TUBB8, Tubulin beta-8 chain in Homo sapiens (entries 1 to 255 of 511)

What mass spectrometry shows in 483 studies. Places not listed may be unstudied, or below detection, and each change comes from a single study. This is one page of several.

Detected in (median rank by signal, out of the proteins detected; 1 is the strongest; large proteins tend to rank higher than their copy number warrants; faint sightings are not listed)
OCI-AML3 cells: rank 30 of 4100 (1 study)
oocytes: rank 22 of 1900 (1 study)
teratoma: rank 31 of 3400 (1 study)
A549-ACE2 cells: rank 59 of 5700 (1 study)
IMR-32 cells: rank 45 of 3200 (1 study)
2-cell embryo: rank 63 of 6100 (1 study)
germinal vesicle oocytes: rank 65 of 6000 (1 study)
ALL-SIL cells: rank 50 of 3300 (1 study)
KARPAS-45 cells: rank 54 of 3400 (1 study)
SK-BR-3 cells: rank 56 of 3200 (1 study)
Huh7 xenograft tumor (Homo sapiens with Mus musculus): rank 66 of 4400 (1 study)
SK-MEL-239 cells: rank 73 of 4700 (1 study)
differentiated SH-SY5Y cells: rank 39 of 1300 (1 study)
LM3 cells: rank 83 of 5300 (1 study)
H4 cells: rank 83 of 5100 (1 study)
blastocyst: rank 94 of 5800 (1 study)
prostate tumor orthograft (Homo sapiens with Mus musculus): rank 69 of 3000 (1 study)
temporal lobe: rank 81 of 3800 (1 study)
HPB-ALL cells: rank 79 of 3200 (1 study)
keratinocytes: rank 90 of 4000 (3 studies, 57 to 1000)
epidermal keratinocytes: rank 52 of 1300 (1 study)
Huh7 cells (Homo sapiens with Poliovirus): rank 65 of 1800 (1 study)
CCRF-CEM cells: rank 93 of 3600 (1 study)
LOUCY cells: rank 99 of 3600 (1 study)
paraganglioma: rank 98 of 3500 (1 study)
HSB-2 cells: rank 99 of 3300 (1 study)
H1944 cells: rank 91 of 2700 (1 study)
dorsolateral prefrontal cortex: rank 95 of 2800 (1 study)
HUVEC-CS cells: rank 140 of 5900 (1 study)
HepaRG cells: rank 86 of 2200 (2 studies, 85 to 87)
naive pluripotent stem cells: rank 120 of 4300 (1 study)
P12-ICHIKAWA cells: rank 110 of 3300 (1 study)
Huh7 cells (Homo sapiens with Zika virus): rank 87 of 1800 (1 study)
PEER cells: rank 120 of 3400 (1 study)
imBMEP-A cells: rank 120 of 3500 (1 study)
occipital cortex: rank 130 of 3800 (1 study)
lung fibroblasts on scaffold: rank 41 of 390 (1 study)
MOLT-16 cells: rank 120 of 3400 (1 study)
A-498 cells: rank 120 of 3300 (1 study)
ACHN cells: rank 120 of 3400 (1 study)
hematopoietic stem cells: rank 130 of 3500 (1 study)
Caki-1 cells: rank 120 of 3400 (1 study)
intracellular in epithelial cells (Pseudomonas aeruginosa with Homo sapiens): rank 140 of 4200 (1 study)
parietal cortex: rank 140 of 3700 (1 study)
frontal lobe: rank 120 of 3000 (1 study)
semen: rank 99 of 1800 (1 study)
HFF-1 cells: rank 150 of 3500 (2 studies, 100 to 190)
HSC-6 cells: rank 140 of 3200 (1 study)
PANC-1 and stellate cell co-culture: rank 120 of 2200 (1 study)
C-33 A cells: rank 93 of 1400 (1 study)
low-grade serous ovarian cancer cells: rank 150 of 3400 (1 study)
SK-N-BE(2)-C cells: rank 180 of 4700 (1 study)
HPDE cells: rank 130 of 2500 (1 study)
H226 cells: rank 150 of 3100 (1 study)
dental pulp: rank 79 of 870 (1 study)
HBEC3-KT cells: rank 180 of 4600 (1 study)
NT2 cells: rank 130 of 2200 (1 study)
frontal cortex: rank 160 of 3300 (3 studies, 110 to 830)
RPTEC/TERT1 cells: rank 160 of 3300 (2 studies)
femoral artery: rank 170 of 3600 (1 study)
SiHa cells: rank 110 of 1400 (1 study)
143B cells: rank 190 of 4500 (1 study)
peripheral blood leukemia cells: rank 220 of 5600 (3 studies, 170 to 950)
Caki-2 cells: rank 130 of 2100 (2 studies, 100 to 170)
temporal cortex: rank 220 of 5300 (1 study)
BEAS-2B cells: rank 150 of 2500 (1 study)
thyroid gland: rank 190 of 4000 (1 study)
T-ALL cells: rank 140 of 2100 (1 study)
induced neurons: rank 180 of 3200 (2 studies, 180 to 190)
Huh-7 Lunet cells: rank 170 of 2700 (1 study)
KGN cells: rank 220 of 4600 (2 studies, 69 to 370)
LN-18 cells: rank 160 of 2300 (1 study)
ECRF24 cells: rank 190 of 3300 (1 study)
lung airway cells: rank 130 of 1500 (1 study)
NCI-H1650 cells: rank 200 of 3300 (1 study)
neural stem cell spheroids: rank 180 of 2600 (1 study)
A549 cells (Homo sapiens with Influenza B virus): rank 250 of 5300 (1 study)
myotubes: rank 180 of 2500 (1 study)
BxPC-3 cells: rank 130 of 1300 (2 studies, 91 to 170)
UPMM3 cells: rank 210 of 3200 (1 study)
786-O cells: rank 180 of 2200 (1 study)
SK-N-SH cells (Homo sapiens with Japanese encephalitis virus): rank 220 of 3200 (1 study)
pancreatic ductal adenocarcinoma xenograft (Homo sapiens with Mus musculus): rank 210 of 2800 (1 study)
adrenal medulla: rank 190 of 2400 (1 study)
WaGa cells (Homo sapiens with Merkel cell polyomavirus): rank 250 of 4200 (1 study)
SK-N-SH cells (Homo sapiens with West Nile virus): rank 220 of 3200 (1 study)
NT2-D1 cells: rank 270 of 4800 (1 study)
air-liquid interface bronchial epithelial cultures (Homo sapiens with Rhinovirus C): rank 170 of 1900 (1 study)
PL45 cells: rank 200 of 2500 (1 study)
UPMM2 cells: rank 220 of 3000 (1 study)
SUP-T1 cells: rank 210 of 2700 (2 studies, 160 to 260)
MRC-5 cells: rank 150 of 1300 (1 study)
intestine: rank 200 of 2200 (1 study)
QH cells: rank 260 of 3500 (1 study)
451Lu cells: rank 270 of 4000 (1 study)
OVCAR-8 cells: rank 360 of 6600 (1 study)
RKO cells: rank 280 of 3900 (4 studies, 99 to 2400)
MKN cells: rank 210 of 2200 (1 study)
Huh7 cells (Homo sapiens with Dengue virus): rank 200 of 1800 (1 study)
H1688 cells: rank 210 of 2200 (1 study)
BeWo b30 cells: rank 290 of 4000 (1 study)
HFE cells: rank 190 of 1700 (1 study)
SK-HEP-1 cells: rank 280 of 3600 (1 study)
foreskin fibroblasts: rank 260 of 3000 (1 study)
AsPC-1 cells: rank 300 of 4000 (3 studies, 180 to 1300)
cerebral organoids: rank 270 of 3400 (5 studies, 240 to 1300)
primary hepatocytes: rank 330 of 4900 (3 studies, 280 to 3000)
HFF-1 cells (Homo sapiens with Monkeypox virus): rank 260 of 3000 (1 study)
Capan-2 cells: rank 230 of 2300 (2 studies, 140 to 320)
HPAF-II cells: rank 230 of 2300 (2 studies, 200 to 260)
92-1 cells: rank 260 of 2900 (1 study)
HFE145 cells: rank 240 of 2400 (1 study)
glioblastoma: rank 300 of 3600 (3 studies, 69 to 480)
SK-N-SH cells: rank 290 of 3300 (1 study)
cardiac fibroblasts: rank 250 of 2400 (1 study)
SW1990 cells: rank 430 of 7000 (1 study)
OE33 cells: rank 310 of 3700 (1 study)
umbilical vein endothelial cells: rank 230 of 1900 (3 studies, 72 to 960)
hepatocyte spheroids: rank 290 of 3100 (1 study)
HEK293 cells: rank 320 of 3800 (19 studies, middle half 130 to 730)
MDA-MB-436 cells: rank 210 of 1600 (1 study)
CFPAC-1 cells: rank 260 of 2200 (2 studies, 140 to 370)
Hs 766T cells: rank 270 of 2400 (2 studies, 240 to 300)
organotypic epidermis: rank 460 of 6700 (1 study)
JJN-3 cells: rank 520 of 8400 (1 study)
medulla oblongata: rank 300 of 2900 (1 study)
NB4 cells: rank 350 of 3800 (1 study)
regulatory T cells: rank 320 of 3100 (1 study)
MDA-MB-231 cells: rank 330 of 3200 (12 studies, middle half 110 to 650)
RPMI 8226 cells: rank 230 of 1600 (1 study)
HaCaT cells: rank 250 of 1900 (4 studies, 81 to 780)
DLD-1 cells: rank 370 of 4000 (4 studies, 180 to 490)
esophagus: rank 260 of 2000 (2 studies, 190 to 330)
right atrial appendage: rank 370 of 3900 (1 study)
NUGC cells: rank 280 of 2200 (1 study)
breast tumor: rank 340 of 3200 (3 studies, 66 to 840)
trophectoderm-like cells: rank 560 of 8600 (1 study)
monocytes: rank 360 of 3400 (2 studies, 130 to 580)
cerebellum: rank 380 of 3500 (4 studies, 140 to 770)
UPMD2 cells: rank 360 of 3200 (1 study)
SUIT-2 cells: rank 310 of 2300 (2 studies, 180 to 430)
monocyte-derived macrophages: rank 430 of 4600 (4 studies, 79 to 4400)
brain: rank 420 of 4300 (4 studies, 100 to 3500)
mesenchymal stem cells: rank 370 of 3300 (3 studies, 310 to 580)
HEK293T cells: rank 440 of 4600 (16 studies, middle half 180 to 670)
Ewing sarcoma cells: rank 560 of 7300 (1 study)
skin fibroblasts: rank 410 of 3900 (4 studies, 51 to 1200)
monocyte-derived dendritic cells: rank 300 of 2100 (1 study)
H4 neuroglioma cells: rank 400 of 3500 (1 study)
kidney cortex: rank 390 of 3100 (1 study)
SCC-25 cells: rank 400 of 3300 (1 study)
C1R cells: rank 330 of 2200 (1 study)
right ventricle myocardium: rank 370 of 2600 (1 study)
HCT116 cells: rank 460 of 4100 (15 studies, middle half 270 to 1000)
left ventricle myocardium: rank 370 of 2700 (1 study)
meningioma: rank 340 of 2100 (1 study)
cortical neurons: rank 340 of 2200 (1 study)
LS174T cells: rank 440 of 3500 (1 study)
NCH82 cells: rank 380 of 2600 (1 study)
brain microvascular endothelial cells: rank 570 of 5900 (2 studies, 540 to 600)
CD3+ T cells: rank 430 of 3100 (1 study)
2102Ep cells: rank 440 of 3200 (1 study)
A375 cells: rank 540 of 4700 (7 studies, 88 to 5000)
SW480 cells: rank 530 of 4600 (4 studies, 240 to 4200)
adrenal gland: rank 550 of 4900 (2 studies, 190 to 920)
bone marrow plasma cells: rank 500 of 3900 (1 study)
bone marrow mesenchymal stromal cells: rank 610 of 5800 (1 study)
AGS cells: rank 580 of 5300 (3 studies, 470 to 2700)
3D intestinal model (Homo sapiens with Entamoeba histolytica): rank 290 of 1200 (1 study)
endometrium: rank 520 of 4000 (1 study)
lentoid bodies: rank 780 of 8700 (1 study)
conventional CD4+ T cells: rank 450 of 3000 (1 study)
colon submucosa/wall: rank 460 of 3000 (1 study)
activated CD4+ T cells: rank 500 of 3400 (1 study)
kidney organoids: rank 550 of 4200 (1 study)
T cells: rank 520 of 3700 (3 studies, 210 to 1400)
visceral adipose tissue: rank 340 of 1600 (1 study)
HPAC cells: rank 430 of 2400 (3 studies, 130 to 790)
SQ20B cells: rank 500 of 3200 (1 study)
urinary bladder: rank 350 of 1600 (1 study)
SW48 cells: rank 530 of 3400 (1 study)
SW620 cells: rank 540 of 3500 (3 studies, 340 to 4000)
induced regulatory T cells: rank 560 of 3500 (1 study)
MO3.13 cells: rank 500 of 2600 (2 studies, 350 to 640)
vertebra: rank 740 of 5700 (1 study)
macrophages: rank 620 of 3900 (1 study)
aortic smooth muscle cells: rank 730 of 5300 (1 study)
AC16 cells (Homo sapiens with Severe acute respiratory syndrome coronavirus 2): rank 670 of 4400 (1 study)
MNT-1 cells: rank 610 of 3600 (1 study)
lung: rank 520 of 2600 (4 studies, 100 to 1900)
HK-2 cells (Homo sapiens with Severe acute respiratory syndrome coronavirus 2): rank 680 of 4300 (1 study)
myoblasts: rank 610 of 3400 (1 study)
SK-N-SH cells (Homo sapiens with Severe acute respiratory syndrome coronavirus 2): rank 710 of 4600 (1 study)
synovial fibroblasts: rank 820 of 6000 (1 study)
appendix: rank 480 of 2000 (1 study)
right atrium: rank 780 of 5300 (1 study)
Patu-T cells: rank 560 of 2800 (1 study)
pancreatic tumor: rank 540 of 2600 (3 studies, 320 to 1100)
N/TERT keratinocytes: rank 740 of 4700 (1 study)
induced pluripotent stem cells: rank 960 of 7800 (7 studies, 460 to 3400)
monocytes (Homo sapiens with Zika virus): rank 580 of 2800 (1 study)
NCI-H292 cells: rank 840 of 6000 (1 study)
A549 cells (Homo sapiens with Severe acute respiratory syndrome coronavirus 2): rank 670 of 3700 (2 studies, 660 to 680)
meninges: rank 540 of 2400 (1 study)
placenta barrier model: rank 920 of 7000 (1 study)
ovary: rank 660 of 3600 (2 studies, 280 to 1000)
C3A cells: rank 650 of 3400 (1 study)
prostate: rank 580 of 2500 (2 studies, 330 to 830)
A2780 cells: rank 990 of 7300 (3 studies, 230 to 4000)
MCF10A cells: rank 990 of 7200 (5 studies, 190 to 4500)
skin organoid epidermis: rank 1000 of 7100 (1 study)
colorectal tumor: rank 940 of 6100 (3 studies, 710 to 1100)
MKN45 cells: rank 590 of 2400 (1 study)
HT-29 cells: rank 1200 of 9100 (3 studies, 540 to 6600)
lymphoma cell lines: rank 1200 of 9100 (1 study)
left atrium: rank 900 of 5300 (1 study)
hESC-derived organoids: rank 1000 of 7200 (1 study)
JSQ-3 cells: rank 710 of 3300 (1 study)
leukocytes: rank 370 of 880 (1 study)
U2OS cells: rank 860 of 4700 (9 studies, middle half 380 to 1700)
tear fluid and conjunctival cells: rank 420 of 1100 (1 study)
diffuse intrinsic pontine glioma cells: rank 660 of 2600 (1 study)
peripheral blood AML blasts: rank 970 of 5500 (1 study)
SaOS-2 cells: rank 1100 of 7000 (1 study)
H9 embryonic stem cells: rank 920 of 4600 (1 study)
PANC-1 cells: rank 640 of 2200 (7 studies, 84 to 3600)
myoblasts (Homo sapiens with Zika virus): rank 790 of 3300 (1 study)
dental pulp stem cells: rank 940 of 4400 (1 study)
iPSC-derived neural stem cells (Homo sapiens with Zika virus): rank 560 of 1500 (1 study)
NUGC-4 cells: rank 700 of 2300 (1 study)
platelets: rank 630 of 1800 (2 studies, 620 to 650)
nasal mucosa: rank 450 of 860 (1 study)
SCC61 cells: rank 880 of 3300 (1 study)
Huh7 cells: rank 890 of 3400 (4 studies, 130 to 4800)
CD34+ hematopoietic stem/progenitor cells: rank 1300 of 7000 (1 study)
dermal interstitial fluid: rank 550 of 1300 (1 study)
iPSC-derived neural stem cells: rank 600 of 1500 (1 study)
iPSC-derived neurons: rank 1400 of 8100 (3 studies, 300 to 2500)
JeKo-1 cells: rank 1200 of 5500 (1 study)
placenta: rank 810 of 2500 (1 study)
amniotic fluid cells: rank 850 of 2700 (1 study)
U-87 MG cells: rank 1200 of 5200 (2 studies, 180 to 2200)
coronary artery endothelial cells: rank 1100 of 4800 (1 study)
tonsil: rank 770 of 2200 (1 study)
cerebral cortex: rank 1100 of 4600 (2 studies, 520 to 1700)
left ventricle: rank 1100 of 4700 (2 studies, 830 to 1500)
bone marrow-derived mesenchymal stromal cells: rank 430 of 650 (1 study)
HL-60 cells: rank 1000 of 3900 (2 studies, 990 to 1100)
iPSC-derived neural stem cells (Homo sapiens with Dengue virus): rank 660 of 1500 (1 study)
Expi293F cells: rank 1000 of 3400 (1 study)
thyroid: rank 810 of 2200 (1 study)
liver sinusoidal endothelial cells: rank 1500 of 6800 (1 study)
hepatic stellate cells: rank 1400 of 6400 (1 study)
iPSC-derived midbrain dopaminergic neurons: rank 1500 of 6800 (2 studies, 400 to 2600)
skull: rank 1300 of 5100 (1 study)